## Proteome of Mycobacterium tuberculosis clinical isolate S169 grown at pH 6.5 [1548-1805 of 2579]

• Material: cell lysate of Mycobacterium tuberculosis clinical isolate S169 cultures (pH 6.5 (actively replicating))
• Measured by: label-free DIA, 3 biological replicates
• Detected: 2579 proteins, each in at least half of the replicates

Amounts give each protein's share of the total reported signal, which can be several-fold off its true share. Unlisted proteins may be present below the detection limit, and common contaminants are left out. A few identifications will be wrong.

Rank,Gene,Accession,Protein,Share (ppm)
1548,cyp140,P9WPL9,Putative cytochrome P450 140,95
1549,csd,P9WQ69,Probable cysteine desulfurase,94
1550,sigJ,L0TCG5,ECF RNA polymerase sigma factor SigJ,94
1551,Rv0311,O07238,Uncharacterized protein,94
1552,agpS,O05784,Possible alkyldihydroxyacetonephosphate synthase AgpS (Alkyl-DHAP synthase) (Alkylglycerone-phosphate synthase),94
1553,bacA,P9WQI9,Hydrophilic compounds import ATP-binding/permease protein BacA,94
1554,pstA2,P9WG09,Phosphate transport system permease protein PstA 2,94
1555,Rv0877,P9WKR3,Uncharacterized protein Rv0877,94
1556,hemA,P9WMP7,Glutamyl-tRNA reductase,94
1557,aac,P9WQG9,Aminoglycoside 2'-N-acetyltransferase,94
1558,Rv2181,P9WMZ9,Polyprenol-phosphate-mannose-dependent alpha-(1-2)-phosphatidylinositol mannoside mannosyltransferase,93
1559,mycP5,O53945,Mycosin-5,93
1560,Rv1428c,O06830,Phospholipid/glycerol acyltransferase domain-containing protein,93
1561,Rv2529,P95024,ERCC4 domain-containing protein,93
1562,gmk,P9WKE9,Guanylate kinase,93
1563,Rv0923c,I6XWK6,Phage-related replication protein,93
1564,Rv0123,O07173,Uncharacterized protein,93
1565,Rv3049c,I6Y2E2,Baeyer-Villiger monooxygenase,93
1566,ligA,P9WNV1,DNA ligase A,93
1567,vapC33,P9WF69,Ribonuclease VapC33,93
1568,ndh,P95160,Type II NADH:quinone oxidoreductase Ndh,93
1569,echA17,P9WNN3,Probable enoyl-CoA hydratase EchA17,92
1570,pyrD,P9WHL1,Dihydroorotate dehydrogenase (quinone),92
1571,lepA,P9WK97,Elongation factor 4,92
1572,Rv0813c,P9WFG9,Peroxynitrite isomerase 2,92
1573,fbiD,P9WP83,Phosphoenolpyruvate guanylyltransferase,92
1574,Rv1816,P9WMC9,HTH-type transcriptional regulator Rv1816,91
1575,cyp126,P9WPN9,Putative cytochrome P450 126,91
1576,fecB2,L7N6B2,Probable periplasmic iron-transport lipoprotein,91
1577,papA3,P9WIK5,Acyltransferase PapA3,91
1578,ppsB,P9WQE5,Phenolphthiocerol/phthiocerol polyketide synthase subunit B,91
1579,hsaG,P9WQH3,Propanal dehydrogenase (CoA-propanoylating),91
1580,echA19,O53561,Enoyl-CoA hydratase EchA19,91
1581,Rv1393c,P71662,Probable monoxygenase,90
1582,Rv3482c,I6YG92,Probable conserved membrane protein,90
1583,Rv1132,O06583,Conserved membrane protein,90
1584,Rv3693,O69661,Possible conserved membrane protein,90
1585,Rv1927,P95287,DUF2071 domain-containing protein,90
1586,rsmI,P9WGW7,Ribosomal RNA small subunit methyltransferase I,90
1587,mtnN,P9WJM3,5'-methylthioadenosine/S-adenosylhomocysteine nucleosidase,90
1588,Rv0712,I6Y8I5,Formylglycine-generating enzyme,90
1589,rpe,P9WI51,Ribulose-phosphate 3-epimerase,90
1590,pup,P9WHN5,Prokaryotic ubiquitin-like protein Pup,90
1591,narK2,P9WJY7,Probable nitrate/nitrite transporter NarK2,90
1592,menD,P9WK11,2-succinyl-5-enolpyruvyl-6-hydroxy-3-cyclohexene-1-carboxylate synthase,90
1593,fadE9,I6Y4R2,Probable acyl-CoA dehydrogenase FadE9,89
1594,dao,P9WP27,D-amino-acid oxidase,89
1595,Rv2008c,P9WLM9,Uncharacterized protein Rv2008c,89
1596,Rv3479,O06342,Uncharacterized membrane protein Rv3479,89
1597,Rv1865c,P95150,Probable short-chain type dehydrogenase,89
1598,Rv3689,I6YCR8,Probable conserved transmembrane protein,89
1599,Rv2037c,L0TB61,Conserved transmembrane protein,89
1600,pepE,P9WHS7,Probable dipeptidase PepE,89
1601,cwlM,L7N653,N-acetylmuramoyl-L-alanine amidase CwlM,89
1602,sugB,P9WG01,Trehalose transport system permease protein SugB,89
1603,Rv3856c,P96221,Polymerase/histidinol phosphatase N-terminal domain-containing protein,89
1604,Rv0455c,O53740,Conserved protein,89
1605,Rv0688,P95034,Ferredoxin reductase,88
1606,Rv2047c,P9WIH5,Uncharacterized protein Rv2047c,88
1607,cmaA1,P9WPB7,Cyclopropane mycolic acid synthase 1,88
1608,Rv1894c,O07738,Uncharacterized protein,88
1609,hsdM,O33298,site-specific DNA-methyltransferase (adenine-specific),88
1610,ureB,P9WFE9,Urease subunit beta,88
1611,Rv2114,O33249,Conserved protein,88
1612,Rv2375,O05823,Type II toxin-antitoxin system VapB family antitoxin,88
1613,Rv0779c,P71833,Possible conserved transmembrane protein,88
1614,aroB,P9WPX9,3-dehydroquinate synthase,87
1615,Rv0552,O06418,Conserved protein,86
1616,mbcA,P9WLP7,Mycobacterial cidal antitoxin MbcA,86
1617,Rv0817c,I6WZH9,Probable conserved exported protein,86
1618,thiO,P96261,glycine oxidase,86
1619,Rv3480c,P9WKA7,Putative diacyglycerol O-acyltransferase Rv3480c,86
1620,senX3,P9WGK5,Sensor-like histidine kinase SenX3,86
1621,Rv1496,P9WPZ1,Probable GTPase Rv1496,86
1622,Rv0876c,P9WKR5,Uncharacterized protein Rv0876c,86
1623,Rv2689c,O07191,Conserved alanine and valine and glycine rich protein,86
1624,vapB51,I6WXS6,Putative antitoxin VapB51,86
1625,Rv3916c,O53594,Acetyltransferase,86
1626,Rv1576c,O06614,Probable PhiRv1 phage protein,85
1627,Rv1580c,O06610,Probable PhiRv1 phage protein,85
1628,Rv1382,P71810,Probable export or membrane protein,85
1629,Rv1591,P9WLT5,Uncharacterized protein Rv1591,85
1630,cobQ2,I6XI14,Lipid II isoglutaminyl synthase (glutamine-hydrolyzing) subunit GatD,85
1631,recF,P9WHI9,DNA replication and repair protein RecF,85
1632,cobT,P9WP85,Nicotinate-nucleotide--dimethylbenzimidazole phosphoribosyltransferase,85
1633,Rv0914c,I6XWJ8,Possible lipid carrier protein or keto acyl-CoA thiolase,85
1634,lpqO,I6X9E2,Probable conserved lipoprotein LpqO,85
1635,rbfA,P9WHJ7,Ribosome-binding factor A,85
1636,fadE27,I6Y3Q0,Acyl-CoA dehydrogenase FadE27,84
1637,Rv1486c,P9WLX3,Uncharacterized protein Rv1486c,84
1638,hsp,O53673,Heat shock protein Hsp (Heat-stress-induced ribosome-binding protein A),84
1639,prfA,P9WHG3,Peptide chain release factor 1,84
1640,murI,P9WPW9,Glutamate racemase,84
1641,Rv0204c,I6Y748,Probable conserved transmembrane protein,84
1642,Rv0365c,O06315,Conserved protein,84
1643,impA,O53907,Probable inositol 1-monophosphatase ImpA,84
1644,Rv3714c,O69681,"Cullin, a subunit of E3 ubiquitin ligase",84
1645,Rv1287,P9WME3,Putative HTH-type transcriptional regulator Rv1287,84
1646,xseA,P9WF31,Exodeoxyribonuclease 7 large subunit,84
1647,cas10,P71629,CRISPR system single-strand-specific deoxyribonuclease Cas10/Csm1 (subtype III-A),84
1648,mce4B,I6X7G8,Mce-family protein Mce4B,84
1649,vapB44,P9WJ17,Putative antitoxin VapB44,84
1650,Rv0034,P9WM93,Uncharacterized protein Rv0034,83
1651,aspC,P9WQ91,Alanine aminotransferase,83
1652,Rv1063c,P9WIY9,Uncharacterized NTE family protein Rv1063c,83
1653,narS,O53857,Sensor histidine kinase NarS,82
1654,Rv1024,P96376,Possible conserved membrane protein,82
1655,glgX,P9WQ25,Glycogen operon protein GlgX homolog,82
1656,Rv1288,P9WM39,Esterase Rv1288,82
1657,Rv1586c,O06604,Probable PhiRv1 integrase,82
1658,Rv0276,O53682,ER-bound oxygenase mpaB/mpaB'/Rubber oxygenase catalytic domain-containing protein,82
1659,Rv3259,O53352,Exonuclease,82
1660,Rv0143c,P96820,Probable conserved transmembrane protein,82
1661,lppY,O53246,Probable conserved lipoprotein LppY,82
1662,rlmN,P9WH15,Probable dual-specificity RNA methyltransferase RlmN,82
1663,accD2,O86318,Probable biotin-dependent acyl-coenzyme A carboxylase beta2 subunit,81
1664,Rv2240c,P9WLG7,Uncharacterized protein Rv2240c,81
1665,Rv0791c,I6X9T8,Conserved protein,81
1666,mqo,P9WJP5,Probable malate:quinone oxidoreductase,81
1667,Rv1828,P9WME7,Uncharacterized HTH-type transcriptional regulator Rv1828,81
1668,Rv1111c,O86351,DUF6542 domain-containing protein,81
1669,Rv0897c,P9WKP7,Uncharacterized protein Rv0897c,81
1670,Rv2685,P9WPD7,Uncharacterized transporter Rv2685,81
1671,adhA,P9WQC1,Probable alcohol dehydrogenase AdhA,81
1672,Rv3690,O69658,Probable conserved membrane protein,81
1673,Rv2989,O53238,Probable transcriptional regulatory protein,81
1674,Rv3817,O07806,Possible phosphotransferase,81
1675,chaA,O53910,Probable ionic transporter integral membrane protein ChaA,81
1676,Rv3807c,P9WI53,Decaprenylphosphoryl-5-phosphoribose phosphatase,81
1677,Rv0093c,P9WM69,Uncharacterized protein Rv0093c,80
1678,Rv2949c,P9WIC5,Chorismate pyruvate-lyase,80
1679,otsB,P9WFZ5,Trehalose-phosphate phosphatase,80
1680,cyp143,P9WPL3,Cytochrome P450 143,80
1681,csoR,P9WP49,Copper-sensing transcriptional repressor CsoR,80
1682,Rv2575,P9WL85,Uncharacterized protein Rv2575,80
1683,cobQ,P9WP95,Cobyric acid synthase,80
1684,Rv3488,I6X7F9,Transcriptional regulator Rv3488,79
1685,Rv1610,O06128,Possible conserved membrane protein,79
1686,Rv1155,O06553,F420H(2)-dependent reductase Rv1155,79
1687,Rv3767c,P9WFH5,Putative S-adenosyl-L-methionine-dependent methyltransferase Rv3767c,79
1688,atsA,P95059,Possible arylsulfatase AtsA (Aryl-sulfate sulphohydrolase) (Arylsulphatase),79
1689,Rv3647c,I6Y469,Uncharacterized protein,79
1690,egtC,O69670,Gamma-glutamyl-hercynylcysteine sulfoxide hydrolase,78
1691,Rv0328,O07252,Possible transcriptional regulatory protein (Possibly TetR/AcrR-family),78
1692,Rv2568c,P9WL95,Uncharacterized protein Rv2568c,78
1693,mbtE,I6Y0L1,Peptide synthetase MbtE (Peptide synthase),78
1694,Rv2516c,I6YDM0,Helix-turn-helix domain-containing protein,78
1695,lppH,I6YGJ4,Possible conserved lipoprotein LppH,78
1696,purA,P9WHN3,Adenylosuccinate synthetase,78
1697,Rv1719,P71977,HTH-type transcriptional regulator Rv1719,78
1698,map-1,P9WK21,Methionine aminopeptidase 1,78
1699,Rv2632c,P9WL61,Uncharacterized protein Rv2632c,78
1700,mltG,I6XEK6,Endolytic murein transglycosylase,78
1701,Rv2675c,I6Y1G8,Methyltransferase domain-containing protein,78
1702,Rv2067c,P9WLL9,Uncharacterized protein Rv2067c,77
1703,Rv2698,I6X552,Probable conserved alanine rich transmembrane protein,77
1704,mce4F,I6YC95,Mce-family protein Mce4F,77
1705,Rv0312,O07239,Conserved hypothetical proline and threonine rich protein,77
1706,Rv1676,O53923,Uncharacterized protein,77
1707,ldtB,I6Y9J2,"L,D-transpeptidase 2",77
1708,gpgP,P9WIC7,Glucosyl-3-phosphoglycerate phosphatase,76
1709,esxC,P9WNI1,ESAT-6-like protein EsxC,76
1710,Rv1501,P9WI91,Uncharacterized protein Rv1501,76
1711,vapB17,P9WJ49,Putative antitoxin VapB17,76
1712,dosT,P9WGK1,Oxygen sensor histidine kinase response regulator DosT,76
1713,Rv1868,P95147,Uncharacterized protein,76
1714,mymA,P9WNF7,Putative FAD-containing monooxygenase MymA,76
1715,deoC,P9WP03,Deoxyribose-phosphate aldolase,76
1716,menJ,P9WNY9,Menaquinone reductase,76
1717,PPE32,P9WI05,PPE family protein PPE32,76
1718,celA1,Q79G13,Glucanase,76
1719,Rv1249c,O50464,Possible membrane protein,75
1720,Rv1867,P95148,Conserved protein,75
1721,glnA3,O07752,Probable glutamine synthetase GlnA3 (Glutamine synthase) (GS-I),75
1722,Rv0201c,O53652,Conserved protein,75
1723,Rv1301,P9WGC9,Putative threonylcarbamoyl-AMP synthase,75
1724,punA,P9WP01,Purine nucleoside phosphorylase,75
1725,sigG,P9WGG5,ECF RNA polymerase sigma factor SigG,75
1726,glpD1,P9WN81,Glycerol-3-phosphate dehydrogenase 1,75
1727,Rv2313c,P9WLB7,Uncharacterized protein Rv2313c,74
1728,recN,P9WHI7,DNA repair protein RecN,74
1729,Rv3472,I6YG83,Conserved protein,74
1730,menE,P9WQ39,Probable 2-succinylbenzoate--CoA ligase,74
1731,birA,I6YFP0,Biotin--[acetyl-CoA-carboxylase] ligase,74
1732,Rv1532c,O06178,Thioesterase domain-containing protein,74
1733,argR,P9WPY9,Arginine repressor,74
1734,Rv2994,P9WJW7,Uncharacterized MFS-type transporter Rv2994,74
1735,Rv3631,O06376,Possible transferase (Possibly glycosyltransferase),74
1736,Rv1761c,O06796,Possible exported protein,74
1737,Rv0339c,O33269,Possible transcriptional regulatory protein,74
1738,Rv2148c,P9WFQ7,Pyridoxal phosphate homeostasis protein,73
1739,cobL,P9WGA9,"Precorrin-6Y C(5,15)-methyltransferase [decarboxylating]",73
1740,Rv2242,P9WPH5,Uncharacterized protein Rv2242,73
1741,hemC,P9WMP3,Porphobilinogen deaminase,73
1742,aosR,P9WM25,Oxidative stress regulator AosR,73
1743,bpa,P9WKX3,Bacterial proteasome activator,73
1744,Rv0303,O07230,Probable dehydrogenase/reductase,73
1745,relA,P9WHG9,Bifunctional (p)ppGpp synthase/hydrolase RelA,73
1746,rodA,P9WN99,Peptidoglycan glycosyltransferase RodA,73
1747,Rv1688,P9WJP7,Putative 3-methyladenine DNA glycosylase,73
1748,Rv3399,P9WFH1,Putative S-adenosyl-L-methionine-dependent methyltransferase Rv3399,73
1749,Rv0765c,I6WZD9,Probable oxidoreductase,73
1750,ctpF,P9WPS9,Probable cation-transporting ATPase F,73
1751,Rv2926c,P9WL17,Uncharacterized protein Rv2926c,73
1752,galE3,L7N670,Probable UDP-glucose 4-epimerase GalE3 (Galactowaldenase) (UDP-galactose 4-epimerase) (Uridine diphosphate galactose 4-epimerase) (Uridine diphospho-galactose 4-epimerase),73
1753,Rv3226c,O05872,Abasic site processing protein,73
1754,Rv3618,I6X7W8,Possible monooxygenase,72
1755,adhE1,L7N6B3,Probable zinc-type alcohol dehydrogenase (E subunit) AdhE1,72
1756,cysNC,P9WNM5,Bifunctional enzyme CysN/CysC,72
1757,sigF,P9WGI3,RNA polymerase sigma factor SigF,72
1758,Rv1459c,O53150,Alpha-(1->6)-mannopyranosyltransferase Rv1459c,72
1759,OprA,O33361,Osmosensory protein A,72
1760,Rv3860,P96217,Conserved protein,72
1761,Rv0045c,I6XU97,Esterase Rv0045c,72
1762,Rv1152,O06550,HTH-type transcriptional regulator Rv1152,72
1763,Rv0955,P9WKN3,Uncharacterized protein Rv0955,71
1764,idsA2,O53507,"(2E,6E)-farnesyl diphosphate synthase",71
1765,oxyS,L7N677,Probable hydrogen peroxide-inducible genes activator,71
1766,Rv3510c,I6Y3Q7,Conserved protein,71
1767,tatC,P9WG97,Sec-independent protein translocase protein TatC,71
1768,Rv0199,O53650,Probable conserved membrane protein,71
1769,proX,O69725,Possible osmoprotectant (Glycine betaine/carnitine/choline/L-proline) binding lipoprotein ProX,71
1770,Rv0075,O53620,cysteine-S-conjugate beta-lyase,71
1771,lprH,P9WK43,Putative lipoprotein LprH,71
1772,Rv2179c,P9WJ73,3'-5' exoribonuclease Rv2179c,70
1773,uvrD2,P9WMP9,ATP-dependent DNA helicase UvrD2,70
1774,Rv0385,Q7ARS9,nitric oxide dioxygenase,70
1775,fadE31,I6YGH7,Probable acyl-CoA dehydrogenase FadE31,70
1776,Rv0740,O53803,Protein Rv0740,70
1777,ksgA,P9WH07,Ribosomal RNA small subunit methyltransferase A,70
1778,Rv0324,O08446,HTH-type transcriptional regulator Rv0324,70
1779,ipdF,I6YCF0,"(5R,7aS)-5-hydroxy-7a-methyl-1-oxo-2,3,5,6,7,7a-hexahydro-1H-indene-carboxyl-CoA reductase",70
1780,Rv1061,O53409,Conserved protein,70
1781,Rv0364,P9WP09,Uncharacterized membrane protein Rv0364,70
1782,ctpI,P9WPS5,Probable cation-transporting ATPase I,69
1783,moxR3,O53314,Probable methanol dehydrogenase transcriptional regulatory protein MoxR3,69
1784,vapB31,O53811,Antitoxin VapB31,69
1785,Rv2386A,I6YD99,Uncharacterized protein Rv2386A/RVBD_2386A,69
1786,Rv2184c,O53518,Protein Rv2184c,69
1787,fbiC,P9WP77,FO synthase,69
1788,bioF1,P9WQ87,8-amino-7-oxononanoate synthase 1,69
1789,Rv1225c,O33221,Haloacid dehalogenase-like hydrolase domain-containing protein 2,69
1790,Rv2257c,O53531,Conserved protein,68
1791,Rv1025,P96375,Conserved protein,68
1792,der,P9WNL3,GTPase Der,68
1793,Rv3095,P9WMG3,Uncharacterized HTH-type transcriptional regulator Rv3095,68
1794,Rv3031,P9WQ27,"Probable 1,4-alpha-glucan branching enzyme Rv3031",68
1795,Rv0133,P96810,GCN5-related N-acetyltransferase,68
1796,pncB1,P9WJI9,Nicotinate phosphoribosyltransferase pncB1,68
1797,mutA,P9WJK7,Probable methylmalonyl-CoA mutase small subunit,68
1798,fadE26,I6YCA3,Acyl-CoA dehydrogenase FadE26,68
1799,Rv1778c,O33181,Uncharacterized protein,67
1800,ltp4,O53567,Possible lipid transfer protein or keto acyl-CoA thiolase Ltp4,67
1801,Rv3673c,I6YGW6,Possible membrane-anchored thioredoxin-like protein (Thiol-disulfide interchange related protein),67
1802,vapB49,P9WF15,Putative antitoxin VapB49,67
1803,pta,P9WHP1,Phosphate acetyltransferase,67
1804,Rv2690c,I6Y1H7,Probable conserved integral membrane alanine and valine and leucine rich protein,67
1805,emrB,P9WG89,Multidrug resistance protein B homolog,67